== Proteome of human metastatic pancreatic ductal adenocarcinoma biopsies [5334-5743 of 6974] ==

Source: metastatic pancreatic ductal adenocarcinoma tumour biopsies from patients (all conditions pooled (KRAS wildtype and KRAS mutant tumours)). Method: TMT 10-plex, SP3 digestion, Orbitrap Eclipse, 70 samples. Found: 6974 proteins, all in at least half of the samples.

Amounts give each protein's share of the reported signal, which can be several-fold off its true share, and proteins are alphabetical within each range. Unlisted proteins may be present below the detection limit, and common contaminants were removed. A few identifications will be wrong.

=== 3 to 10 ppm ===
- AADAT
- AAMDC
- ABHD11
- ABL1
- ACAD10
- ACTR5
- ACYP1
- ADA2
- ADGRL2
- ADO
- AGAP3
- AGTRAP
- ALG11
- ALG13
- ARHGAP10
- ARMC1
- ARSB
- ASF1A
- ATG9A
- ATP11B
- ATP6V0A2
- ATP6V0D1
- ATPAF1
- ATPAF2
- ATRX
- AZI2
- BAG5
- BCAT2
- BLNK
- BPTF
- BRD7
- BTK
- BUD23
- C11orf68
- C6orf132
- CA5A
- CAMSAP2
- CARD11
- CASP10
- CCDC71L
- CCDC88B
- CCN1
- CCNK
- CD302
- CD48
- CD58
- CD93
- CDS1
- CENPF
- CEP97
- CGAS
- CHD1
- CHIT1
- CHN2
- CISD3
- CKAP2
- CLIC6
- CMSS1
- CNDP1
- COA7
- COG5
- COG6
- COPS8
- COQ3
- COX7C
- CPLANE1
- CPN1
- CPNE2
- CPXM1
- CPZ
- CRABP1
- CRTAC1
- CRYZL1
- CSRP3
- CUSTOS
- CUTC
- CYP4V2
- CYP7B1
- DAXX
- DCBLD2
- DCTPP1
- DENND1A
- DHFR
- DHRS3
- DIP2C
- DNAJA4
- EAPP
- EDC3
- EIF1AD
- ELMO2
- EMC3
- EPM2AIP1
- ERCC2
- ERCC5
- ESAM
- ESPN
- ESRP2
- EXD2
- EXOSC6
- F7
- FAM120B
- FAM120C
- FAM76B
- FBXO28
- FBXO7
- FCER1G
- FERRY3
- FHIP2A
- FIS1
- FMC1
- FRK
- FSAF1
- GALC
- GALNT6
- GAN
- GDF15
- GFER
- GFPT2
- GIMAP5
- GOLT1A
- GPATCH11
- GPC4
- GPR108
- GPX8
- GSE1
- HAPLN1
- HAT1
- HDAC3
- HEATR3
- HERC2
- HGH1
- HID1
- HIGD1A
- HIRIP3
- HLA-DMB
- HMCES
- IBA57
- ICAM2
- IFNGR1
- IGHMBP2
- IGHV1-2
- IGLV2-23
- IMPA2
- INA
- INTS12
- INTS2
- IRAG1
- ISOC2
- ITGA11
- JAG1
- JAM3
- KAT8
- KIAA2013
- KIF16B
- KIFC3
- LENG8
- LRRC40
- LSM7
- LTBP3
- LTV1
- MACROD1
- MADD
- MAP3K4
- MAP3K5
- MAPK13
- MAPKAPK2
- MARVELD2
- MBD1
- MCMBP
- MED1
- MFSD1
- MIB1
- MLH1
- MLLT1
- MMP12
- MMP15
- MOCS2
- MORF4L2
- MPZL2
- MRPL13
- MRPL14
- MRPL23
- MRPL28
- MRPL41
- MRPL55
- MRPS10
- MRPS16
- MRPS18B
- MRPS33
- MRPS35
- MTHFR
- MUC2
- MVB12A
- MXRA7
- MXRA8
- MYL2
- MYO7B
- MYOM2
- NAA50
- NADK
- NBEAL1
- NCOA2
- NCOA7
- NDE1
- NDRG3
- NECTIN4
- NEDD1
- NEK7
- NEMP1
- NFAT5
- NFIA
- NFX1
- NLE1
- NLRX1
- NOA1
- NOP9
- NOPCHAP1
- NOSTRIN
- NOTCH3
- NTPCR
- NUBP1
- NUDT14
- NUSAP1
- NXN
- ODF2
- OSBPL5
- P2RX4
- P3H4
- PAGE5
- PAIP2
- PALD1
- PANK2
- PBK
- PCMTD1
- PEG10
- PEX19
- PEX3
- PGP
- PHACTR2
- PI4K2A
- PIAS4
- PIK3R2
- PLA2G2A
- PLBD2
- PLEKHM2
- PLPP3
- PLXNC1
- POLG
- POLR2K
- POMGNT1
- POP4
- PPIG
- PPP1CC
- PPP1R1B
- PPP2R2D
- PPP2R5E
- PPP3R1
- PRKCZ
- PROC
- PROSER2
- PROX1
- PRPF38A
- PSD4
- PSMD10
- PSPH
- PSTPIP1
- PTBP3
- PTGDS
- PTPN9
- PTPRS
- PTRHD1
- PXMP2
- PYCARD
- PYCR3
- QTRT2
- RAB29
- RAB44
- RAB4B
- RABGGTA
- RACGAP1
- RANBP10
- RAP1GDS1
- RASIP1
- RBM42
- RCC1L
- RCCD1
- REEP4
- RENBP
- REPS2
- RFX1
- RGL2
- RGS10
- RGS3
- RHBDF2
- RIN3
- RNASE1
- RNASEH2B
- RPAP1
- RPL26L1
- RSRC2
- RTN1
- RTN4IP1
- S100A14
- SAP30L
- SBF2
- SBNO1
- SELENOF
- SERPINB10
- SFRP4
- SGCB
- SGPP1
- SGSM3
- SH3BP5L
- SHROOM3
- SIGLEC7
- SIRT2
- SLC15A4
- SLC20A2
- SLC22A7
- SLC25A42
- SLC2A5
- SLC35A1
- SLC35C1
- SLC39A10
- SLC43A2
- SLC7A2
- SLX9
- SMG8
- SNUPN
- SPEN
- SRP19
- STEEP1
- STX6
- SUMF1
- SUZ12
- SZRD1
- TAB1
- TACC3
- TAF7
- TAPT1
- TBC1D22A
- TBCEL
- TDRD3
- TDRD7
- TFPI
- TGFB2
- TGFBRAP1
- THOC6
- THOC7
- TIGAR
- TJAP1
- TLCD4
- TLK2
- TLR2
- TMCC3
- TMEM141
- TMEM192
- TMEM9
- TMPRSS4
- TOMM20
- TP53RK
- TPD52L1
- TPRN
- TRAF2
- TRAF6
- TRAFD1
- TRIM2
- TRIM32
- TRIM5
- TRMT1
- TRMT11
- TRMT61B
- TSC1
- TSC2
- TSC22D1
- TSC22D4
- TSPAN4
- TSPYL1
- TSPYL5
- TTC9C
- TUFT1
- TXN2
- UBE2J1
- UBL4A
- UGT1A3
- UGT2B17
- UNK
- UQCR10
- USP25
- USP3
- USP36
- UVRAG
- VANGL1
- VPS26C
- VPS8
- VSIR
- WAC
- WASF3
- WDR59
- WDR89
- WIPF1
- XPNPEP3
- ZDHHC5
- ZFAND1
- ZFYVE1
- ZMYM3
- ZNF384
- ZNF592
- ZNFX1
- ZW10